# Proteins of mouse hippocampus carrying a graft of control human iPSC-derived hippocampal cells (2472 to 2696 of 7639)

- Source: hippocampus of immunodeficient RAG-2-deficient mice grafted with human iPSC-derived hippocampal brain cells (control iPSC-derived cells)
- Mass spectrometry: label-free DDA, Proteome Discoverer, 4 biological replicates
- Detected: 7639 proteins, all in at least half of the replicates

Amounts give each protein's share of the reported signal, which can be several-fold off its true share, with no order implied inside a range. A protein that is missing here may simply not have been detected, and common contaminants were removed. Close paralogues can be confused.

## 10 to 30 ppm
Abcb1a (ATP-dependent translocase ABCB1) from Mus musculus; ABHD16A (Phosphatidylserine lipase ABHD16A) from Homo sapiens; Acadl (Long-chain specific acyl-CoA dehydrogenase, mitochondrial) from Mus musculus; ACIN1 (Apoptotic chromatin condensation inducer in the nucleus) from Homo sapiens; Acot1 (Acyl-coenzyme A thioesterase 1) from Mus musculus; Actbl2 (Beta-actin-like protein 2) from Mus musculus; ACTL6B (Actin-like protein 6B) from Homo sapiens; ADAM11 (Disintegrin and metalloproteinase domain-containing protein 11) from Homo sapiens; ADAP1 (Arf-GAP with dual PH domain-containing protein 1) from Homo sapiens; Adgrl3 (Adhesion G protein-coupled receptor L3) from Mus musculus; AFAP1 (Actin filament-associated protein 1) from Homo sapiens; AGPAT3 (1-acyl-sn-glycerol-3-phosphate acyltransferase gamma) from Homo sapiens; AGPS (Alkyldihydroxyacetonephosphate synthase, peroxisomal) from Homo sapiens; AIP (AH receptor-interacting protein) from Homo sapiens; Aldh2 (Aldehyde dehydrogenase, mitochondrial) from Mus musculus; Ap3s1 (AP-3 complex subunit sigma-1) from Mus musculus.
APBA1 (Amyloid-beta A4 precursor protein-binding family A member 1) from Homo sapiens; APC (Adenomatous polyposis coli protein) from Homo sapiens; Arfgap1 (ADP-ribosylation factor GTPase-activating protein 1) from Mus musculus; ARHGEF12 (Rho guanine nucleotide exchange factor 12) from Homo sapiens; ARPP19 (cAMP-regulated phosphoprotein 19) from Homo sapiens; ASAP1 (Arf-GAP with SH3 domain, ANK repeat and PH domain-containing protein 1) from Homo sapiens; Ass1 (Argininosuccinate synthase) from Mus musculus; ATP13A1 (Endoplasmic reticulum transmembrane helix translocase) from Homo sapiens; ATP6V0D1 (V-type proton ATPase subunit d 1) from Homo sapiens; Atp6v1f (V-type proton ATPase subunit F) from Mus musculus; B4GAT1 (Beta-1,4-glucuronyltransferase 1) from Homo sapiens; BCR (Breakpoint cluster region protein) from Homo sapiens; Bdh1 (D-beta-hydroxybutyrate dehydrogenase, mitochondrial) from Mus musculus; Braf (Serine/threonine-protein kinase B-raf) from Mus musculus; BTBD8 (BTB/POZ domain-containing protein 8) from Homo sapiens; BUB3 (Mitotic checkpoint protein BUB3) from Homo sapiens.
Camkv (CaM kinase-like vesicle-associated protein) from Mus musculus; Cap2 (Adenylyl cyclase-associated protein 2) from Mus musculus; Cbx1 (Chromobox protein homolog 1) from Mus musculus; CCDC124 (Coiled-coil domain-containing protein 124) from Homo sapiens; CCNY (Cyclin-Y) from Homo sapiens; Cct5 (T-complex protein 1 subunit epsilon) from Mus musculus; Cct6a (T-complex protein 1 subunit zeta) from Mus musculus; Cd9 (CD9 antigen) from Mus musculus; CDK16 (Cyclin-dependent kinase 16) from Homo sapiens; CDKL5 (Cyclin-dependent kinase-like 5) from Homo sapiens; Cfh (Complement factor H) from Mus musculus; CIAPIN1 (Anamorsin) from Homo sapiens; Clasp2 (CLIP-associating protein 2) from Mus musculus; CLCN4 (H(+)/Cl(-) exchange transporter 4) from Homo sapiens; CLPB (Mitochondrial disaggregase) from Homo sapiens; CLVS1 (Clavesin-1) from Homo sapiens.
CMPK1 (UMP-CMP kinase) from Homo sapiens; COA3 (Cytochrome c oxidase assembly factor 3 homolog, mitochondrial) from Homo sapiens; Cpe (Carboxypeptidase E) from Mus musculus; CPSF7 (Cleavage and polyadenylation specificity factor subunit 7) from Homo sapiens; Cspg5 (Chondroitin sulfate proteoglycan 5) from Mus musculus; CYTH2 (Cytohesin-2) from Homo sapiens; DAAM1 (Disheveled-associated activator of morphogenesis 1) from Homo sapiens; DAP3 (Small ribosomal subunit protein mS29) from Homo sapiens; DCC (Netrin receptor DCC) from Homo sapiens; Dctn2 (Dynactin subunit 2) from Mus musculus; DCTN6 (Dynactin subunit 6) from Homo sapiens; DGKZ (Diacylglycerol kinase zeta) from Homo sapiens; DGLUCY (D-glutamate cyclase, mitochondrial) from Homo sapiens; DNAJA3 (DnaJ homolog subfamily A member 3, mitochondrial) from Homo sapiens; DNAJB2 (DnaJ homolog subfamily B member 2) from Homo sapiens; DNAJC7 (DnaJ homolog subfamily C member 7) from Homo sapiens.
EDF1 (Endothelial differentiation-related factor 1) from Homo sapiens; EEFSEC (Selenocysteine-specific elongation factor) from Homo sapiens; EIF3H (Eukaryotic translation initiation factor 3 subunit H) from Homo sapiens; EIF3J (Eukaryotic translation initiation factor 3 subunit J) from Homo sapiens; ELAVL3 (ELAV-like protein 3) from Homo sapiens; EML4 (Echinoderm microtubule-associated protein-like 4) from Homo sapiens; Erc2 (ERC protein 2) from Mus musculus; ERO1A (ERO1-like protein alpha) from Homo sapiens; Etfa (Electron transfer flavoprotein subunit alpha, mitochondrial) from Mus musculus; ETFDH (Electron transfer flavoprotein-ubiquinone oxidoreductase, mitochondrial) from Homo sapiens; Exoc6b (Exocyst complex component 6B) from Mus musculus; FAM169A (Soluble lamin-associated protein of 75 kDa) from Homo sapiens; FBLN1 (Fibulin-1) from Homo sapiens; FBXL18 (F-box/LRR-repeat protein 18) from Homo sapiens; FN3KRP (Ketosamine-3-kinase) from Homo sapiens; FXYD6 (FXYD domain-containing ion transport regulator 6) from Homo sapiens.
GABRG2 (Gamma-aminobutyric acid receptor subunit gamma-2) from Homo sapiens; GAMT (Guanidinoacetate N-methyltransferase) from Homo sapiens; Ganab (Neutral alpha-glucosidase AB) from Mus musculus; GBE1 (1,4-alpha-glucan-branching enzyme) from Homo sapiens; GCLC (Glutamate--cysteine ligase catalytic subunit) from Homo sapiens; GGH (Gamma-glutamyl hydrolase) from Homo sapiens; Glod4 (Glyoxalase domain-containing protein 4) from Mus musculus; Gls (Glutaminase kidney isoform, mitochondrial) from Mus musculus; GNG12 (Guanine nucleotide-binding protein G(I)/G(S)/G(O) subunit gamma-12) from Homo sapiens; GOLGA3 (Golgin subfamily A member 3) from Homo sapiens; GPR37L1 (G-protein coupled receptor 37-like 1) from Homo sapiens; Grhpr (Glyoxylate reductase/hydroxypyruvate reductase) from Mus musculus; GRPEL1 (GrpE protein homolog 1, mitochondrial) from Homo sapiens; GYS1 (Glycogen [starch] synthase, muscle) from Homo sapiens; HDAC2 (Histone deacetylase 2) from Homo sapiens; HDHD3 (Haloacid dehalogenase-like hydrolase domain-containing protein 3) from Homo sapiens.
HEBP2 (Heme-binding protein 2) from Homo sapiens; Hmga1 (High mobility group protein HMG-I/HMG-Y) from Mus musculus; HMGB3 (High mobility group protein B3) from Homo sapiens; Impa1 (Inositol monophosphatase 1) from Mus musculus; IPO9 (Importin-9) from Homo sapiens; Itpka (Inositol-trisphosphate 3-kinase A) from Mus musculus; KALRN (Kalirin) from Homo sapiens; KIAA1217 (Sickle tail protein homolog) from Homo sapiens; Kng1 (Kininogen-1) from Mus musculus; LAMP1 (Lysosome-associated membrane glycoprotein 1) from Homo sapiens; LAMP2 (Lysosome-associated membrane glycoprotein 2) from Homo sapiens; LHPP (Phospholysine phosphohistidine inorganic pyrophosphate phosphatase) from Homo sapiens; LMAN1 (Protein ERGIC-53) from Homo sapiens; LPCAT1 (Lysophosphatidylcholine acyltransferase 1) from Homo sapiens; LRRC57 (Leucine-rich repeat-containing protein 57) from Homo sapiens; Lsm6 (U6 snRNA-associated Sm-like protein LSm6) from Mus musculus.
Macrod1 (ADP-ribose glycohydrolase MACROD1) from Mus musculus; MANF (Mesencephalic astrocyte-derived neurotrophic factor) from Homo sapiens; MAP7D2 (MAP7 domain-containing protein 2) from Homo sapiens; Mapt (Microtubule-associated protein tau) from Mus musculus; MAVS (Mitochondrial antiviral-signaling protein) from Homo sapiens; ME1 (NADP-dependent malic enzyme) from Homo sapiens; MMS19 (MMS19 nucleotide excision repair protein homolog) from Homo sapiens; MRM3 (rRNA methyltransferase 3, mitochondrial) from Homo sapiens; MT-ATP6 (ATP synthase F(0) complex subunit a) from Homo sapiens; MT-ND4 (NADH-ubiquinone oxidoreductase chain 4) from Homo sapiens; MTFR1L (Mitochondrial fission regulator 1-like) from Homo sapiens; Mtnd4 (NADH-ubiquinone oxidoreductase chain 4) from Mus musculus; Mtx1 (Metaxin-1) from Mus musculus; Ndufa6 (NADH dehydrogenase [ubiquinone] 1 alpha subcomplex subunit 6) from Mus musculus; NDUFAF2 (NADH dehydrogenase [ubiquinone] 1 alpha subcomplex assembly factor 2) from Homo sapiens; NDUFAF4 (NADH dehydrogenase [ubiquinone] 1 alpha subcomplex assembly factor 4) from Homo sapiens.
Ndufc2 (NADH dehydrogenase [ubiquinone] 1 subunit C2) from Mus musculus; Ndufv2 (NADH dehydrogenase [ubiquinone] flavoprotein 2, mitochondrial) from Mus musculus; Nipsnap2 (Protein NipSnap homolog 2) from Mus musculus; NOMO1 (BOS complex subunit NOMO1) from Homo sapiens; Nras (GTPase NRas) from Mus musculus; NRN1 (Neuritin) from Homo sapiens; Nsfl1c (NSFL1 cofactor p47) from Mus musculus; Osbpl6 (Oxysterol-binding protein-related protein 6) from Mus musculus; Pak3 (Serine/threonine-protein kinase PAK 3) from Mus musculus; PBDC1 (Protein PBDC1) from Homo sapiens; PEF1 (Peflin) from Homo sapiens; PEX11B (Peroxisomal membrane protein 11B) from Homo sapiens; PFDN2 (Prefoldin subunit 2) from Homo sapiens; Pgm1 (Phosphoglucomutase-1) from Mus musculus; PGRMC2 (Membrane-associated progesterone receptor component 2) from Homo sapiens; Phka1 (Phosphorylase b kinase regulatory subunit alpha, skeletal muscle isoform) from Mus musculus.
PICK1 (PRKCA-binding protein) from Homo sapiens; Pip4k2c (Phosphatidylinositol 5-phosphate 4-kinase type-2 gamma) from Mus musculus; PLGRKT (Plasminogen receptor (KT)) from Homo sapiens; PLIN3 (Perilipin-3) from Homo sapiens; PNPO (Pyridoxine-5'-phosphate oxidase) from Homo sapiens; PPIL1 (Peptidyl-prolyl cis-trans isomerase-like 1) from Homo sapiens; PPM1G (Protein phosphatase 1G) from Homo sapiens; PPP1R9A (Neurabin-1) from Homo sapiens; Prkca (Protein kinase C alpha type) from Mus musculus; PSMD9 (26S proteasome non-ATPase regulatory subunit 9) from Homo sapiens; Ptp4a2 (Protein tyrosine phosphatase type IVA 2) from Mus musculus; PTPN9 (Tyrosine-protein phosphatase non-receptor type 9) from Homo sapiens; Rab39b (Ras-related protein Rab-39B) from Mus musculus; RAE1 (mRNA export factor RAE1) from Homo sapiens; RALGAPB (Ral GTPase-activating protein subunit beta) from Homo sapiens; Rapgef4 (Rap guanine nucleotide exchange factor 4) from Mus musculus.
Rbm3 (RNA-binding protein 3) from Mus musculus; Rbm39 (RNA-binding protein 39) from Mus musculus; RBP1 (Retinol-binding protein 1) from Homo sapiens; RCN2 (Reticulocalbin-2) from Homo sapiens; Rdh14 (Retinol dehydrogenase 14) from Mus musculus; REEP2 (Receptor expression-enhancing protein 2) from Homo sapiens; RHBDD2 (Rhomboid domain-containing protein 2) from Homo sapiens; RMDN3 (Regulator of microtubule dynamics protein 3) from Homo sapiens; Rnpep (Aminopeptidase B) from Mus musculus; Rpl37a (Large ribosomal subunit protein eL43) from Mus musculus; RRBP1 (Ribosome-binding protein 1) from Homo sapiens; SAMM50 (Sorting and assembly machinery component 50 homolog) from Homo sapiens; SEPTIN11 (Septin-11) from Homo sapiens; SERPINI1 (Neuroserpin) from Homo sapiens; Shank1 (SH3 and multiple ankyrin repeat domains protein 1) from Mus musculus; SLC16A1 (Monocarboxylate transporter 1) from Homo sapiens.
Slc1a4 (Neutral amino acid transporter A) from Mus musculus; SLC24A2 (Sodium/potassium/calcium exchanger 2) from Homo sapiens; Slc25a46 (Mitochondrial outer membrane protein SLC25A46) from Mus musculus; Slc6a11 (Sodium- and chloride-dependent GABA transporter 3) from Mus musculus; SLC7A5 (Large neutral amino acids transporter small subunit 1) from Homo sapiens; SMC1A (Structural maintenance of chromosomes protein 1A) from Homo sapiens; Snrpb (Small nuclear ribonucleoprotein-associated protein B) from Mus musculus; Snrpe (Small nuclear ribonucleoprotein E) from Mus musculus; SNX5 (Sorting nexin-5) from Homo sapiens; Sorbs2 (Sorbin and SH3 domain-containing protein 2) from Mus musculus; SPAG9 (C-Jun-amino-terminal kinase-interacting protein 4) from Homo sapiens; SRPRB (Signal recognition particle receptor subunit beta) from Homo sapiens; Srsf10 (Serine/arginine-rich splicing factor 10) from Mus musculus; SSR4 (Translocon-associated protein subunit delta) from Homo sapiens; STAU2 (Double-stranded RNA-binding protein Staufen homolog 2) from Homo sapiens; STRBP (Spermatid perinuclear RNA-binding protein) from Homo sapiens.
Strn3 (Striatin-3) from Mus musculus; STXBP3 (Syntaxin-binding protein 3) from Homo sapiens; Stxbp5l (Syntaxin-binding protein 5-like) from Mus musculus; Sumo2 (Small ubiquitin-related modifier 2) from Mus musculus; Tecpr1 (Tectonin beta-propeller repeat-containing protein 1) from Mus musculus; Tgm2 (Protein-glutamine gamma-glutamyltransferase 2) from Mus musculus; TIAL1 (Nucleolysin TIAR) from Homo sapiens; TIMM50 (Mitochondrial import inner membrane translocase subunit TIM50) from Homo sapiens; TM9SF2 (Transmembrane 9 superfamily member 2) from Homo sapiens; Tmod2 (Tropomodulin-2) from Mus musculus; TMX3 (Protein disulfide-isomerase TMX3) from Homo sapiens; TOM1 (Target of Myb1 membrane trafficking protein) from Homo sapiens; TOP1 (DNA topoisomerase 1) from Homo sapiens; TPD52L1 (Tumor protein D53) from Homo sapiens; TRAPPC3 (Trafficking protein particle complex subunit 3) from Homo sapiens; TSC22D1 (TSC22 domain family protein 1) from Homo sapiens.
TWF2 (Twinfilin-2) from Homo sapiens; Txn (Thioredoxin) from Mus musculus; TXN2 (Thioredoxin, mitochondrial) from Homo sapiens; TXNDC5 (Thioredoxin domain-containing protein 5) from Homo sapiens; Uba2 (SUMO-activating enzyme subunit 2) from Mus musculus; UROD (Uroporphyrinogen decarboxylase) from Homo sapiens; Usp15 (Ubiquitin carboxyl-terminal hydrolase 15) from Mus musculus; Vapa (Vesicle-associated membrane protein-associated protein A) from Mus musculus; Vcam1 (Vascular cell adhesion protein 1) from Mus musculus; VPS16 (Vacuolar protein sorting-associated protein 16 homolog) from Homo sapiens; Vps53 (Vacuolar protein sorting-associated protein 53 homolog) from Mus musculus; Wbp2 (WW domain-binding protein 2) from Mus musculus; Wipf3 (WAS/WASL-interacting protein family member 3) from Mus musculus; WNK2 (Serine/threonine-protein kinase WNK2) from Homo sapiens; ZC3H15 (Zinc finger CCCH domain-containing protein 15) from Homo sapiens; ZFR (Zinc finger RNA-binding protein) from Homo sapiens.
ZYX (Zyxin) from Homo sapiens.